Mus musculus mt-Co3 (Cytochrome c oxidase subunit 3)

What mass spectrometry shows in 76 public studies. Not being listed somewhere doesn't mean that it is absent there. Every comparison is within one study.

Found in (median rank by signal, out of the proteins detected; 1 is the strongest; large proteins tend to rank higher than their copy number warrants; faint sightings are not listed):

brown adipose tissue | #660 of 6000 (4 studies, 200 to 820)
subcutaneous adipose tissue | #920 of 8700 (1 study)
prostate | #580 of 3100 (2 studies, 490 to 670)
left ventricle | #710 of 4600 (3 studies, 400 to 2700)
cone photoreceptors | #390 of 1100 (1 study)
gastrocnemius muscle | #760 of 4100 (3 studies, 600 to 1400)
visceral adipose tissue | #1200 of 8700 (1 study)
skeletal muscle | #1200 of 3800 (7 studies, 630 to 2200)
cardiomyocytes | #1800 of 5800 (2 studies, 360 to 3200)
BV-2 cells | #1800 of 6100 (2 studies, 1600 to 2000)
stomach | #2400 of 8000 (2 studies, 1600 to 3200)
cultured hippocampal neurons | #1800 of 4400 (1 study)
right ventricle | #1700 of 3400 (2 studies, 500 to 2900)
oocytes | #1500 of 2600 (2 studies, 1100 to 1900)
thymus | #2400 of 5700 (2 studies, 1500 to 3300)
skin | #2400 of 5500 (2 studies, 1600 to 3200)
liver | #2500 of 5700 (23 studies, middle half 1800 to 2600)
thoracic aorta | #3000 of 7900 (1 study)
sciatic nerve | #2500 of 5800 (2 studies, 2500 to 2600)
hypothalamus | #2800 of 6700 (2 studies, 2700 to 2800)
intestine | #3000 of 7800 (2 studies, 1900 to 4000)
spleen | #3200 of 8100 (5 studies, 1500 to 4300)
late 2-cell embryo | #2600 of 5200 (2 studies, 2200 to 2900)
lung | #3300 of 7900 (5 studies, 1000 to 5600)
striatum | #3200 of 6700 (2 studies, 1900 to 4600)
microglia | #2800 of 5000 (3 studies, 1100 to 2800)
hepatocytes | #2700 of 4200 (2 studies, 1100 to 4300)
late 1-cell embryo | #3100 of 5200 (2 studies, 3000 to 3200)
jejunum | #4200 of 7600 (2 studies, 1800 to 6500)
embryonic fibroblasts | #4000 of 7000 (2 studies, 2900 to 5100)
colon epithelial cells | #4000 of 6800 (1 study)

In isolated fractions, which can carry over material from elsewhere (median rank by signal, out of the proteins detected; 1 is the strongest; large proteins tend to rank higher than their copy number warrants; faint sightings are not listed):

brown adipose tissue, mitochondria | #240 of 1500 (1 study)
kidney, mitochondria | #360 of 1600 (1 study)
brain, mitochondria | #840 of 3100 (1 study)

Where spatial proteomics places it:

mitochondrion | liver, E14TG2a cells

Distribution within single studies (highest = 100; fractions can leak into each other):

kidney 100, lung 97, thymus 43, spleen 43
dorsal spinal cord 100, dorsal root ganglion 32, paw skin 25, sciatic nerve 25
fractions of neural stem cells: whole 100, cytosol 61, nucleus 36
fractions of 4T1 cells: motile vesicles 100, 2800 g pellet 57, blebbisomes 35, large extracellular vesicles 9

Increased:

anti-CD40 + IL-4 (40 h) vs naive — B cells purified from lymph nodes of adult C57BL/6 mice — 1.6× (n=3)
voluntary wheel running vs sedentary, female mice at ZT4 — biceps femoris muscle of young mice — 1.8× (n=3)
4 weeks vs 1 week of age — brain of C57BL/6J mice — 1.7× (n=9)
3 months vs 1 month old, wild type — crude synaptic vesicle fraction from brains of mice — 1.5× (n=3)
CD3/CD28 activation for 24 h vs non-stimulated, empty vector — primary CD4+ T cells from mice transduced with an empty vector — 1.6× (n=4)
CD3/CD28 activation for 48 h vs non-stimulated, empty vector — primary CD4+ T cells from mice transduced with an empty vector — 1.5× (n=4)
CYLD-deficient vs wild-type, day 3 of reprogramming — mouse embryonic fibroblasts and early iPSC colonies during reprogramming with Yamanaka factors — 4.1× (n=3)
CYLD-deficient vs wild-type, day 4 of reprogramming — mouse embryonic fibroblasts and early iPSC colonies during reprogramming with Yamanaka factors — 2.4× (n=3)
4 weeks vs 1 week of age — kidney of C57BL/6J mice — 3.2× (n=10)
cold (5 °C) vs thermoneutral (30 °C), 3 weeks — subcutaneous white adipose tissue of male C57BL/6J mice — 4.5× (n=5)

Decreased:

smooth muscle Srf knockout vs Cre-negative control — whole aorta of Srf-floxed mice treated with tamoxifen — 3.3× (n=6)
anti-IgM + anti-CD40 (40 h) vs naive — B cells purified from lymph nodes of adult C57BL/6 mice — 1.6× (n=3)
Usp30 knockout vs wild type, IL-2 maintained — in vitro activated cytotoxic T lymphocytes from mouse, maintained in IL-2 — 10× (n=4)
Usp30 knockout vs wild type, both restimulated with anti-CD3 for 4.5 h — in vitro activated cytotoxic T lymphocytes from mouse, maintained in IL-2 — 6.8× (n=4)
Usp30 knockout vs wild type, both restimulated with anti-CD3 for 4.5 h plus cycloheximide — in vitro activated cytotoxic T lymphocytes from mouse, maintained in IL-2 — 9× (n=4)
day 3 vs day 0 of reprogramming, wild-type — mouse embryonic fibroblasts and early iPSC colonies during reprogramming with Yamanaka factors — 8.9× (n=3)
day 3 vs day 0 of reprogramming, CYLD-deficient — mouse embryonic fibroblasts and early iPSC colonies during reprogramming with Yamanaka factors — 2.6× (n=3)
IMT vs vehicle, both on a chow diet — liver tissue of adult male C57BL/6N mice on a chow diet — 4.4× (n=3)
IMT vs vehicle, both on a high-fat diet — liver tissue of adult male C57BL/6N mice on a high-fat diet — 3.8× (n=3)
IMT vs vehicle, both on a chow diet — ultrapure mitochondria isolated from liver of adult male C57BL/6N mice on a chow diet — 3× (n=3)
IMT vs vehicle, both on a high-fat diet — ultrapure mitochondria isolated from liver of adult male C57BL/6N mice on a high-fat diet — 3.9× (n=3)
advanced NASH (fibrotic) vs normal — liver of mice — 1.5× (n=8)
Pkp2 conditional knockout vs control — right ventricle of mice — 1.9× (n=5)
PolgA mtDNA mutator vs wild type, both sedentary — striatum of 30-week-old male mice — 1.5× (n=4)

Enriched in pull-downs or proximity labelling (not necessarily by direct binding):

SSBP1 antibody vs PABPC1 antibody — antibody-guided proximity-labeling pull-downs from mouse RAW264.7 macrophage cells — 2.6× (n=3)

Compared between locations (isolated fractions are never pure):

MoVes vs large EVs — extracellular vesicles from mouse 4T1 breast cancer cells — 9.3× higher (n=3)
dorsal spinal cord vs dorsal root ganglia — Mus musculus — 3.1× higher (n=6)
liver vs brain — Mus musculus — 1.6× lower (n=2)
nucleus vs whole cell input — mouse neural stem cells — 2.7× lower (n=4)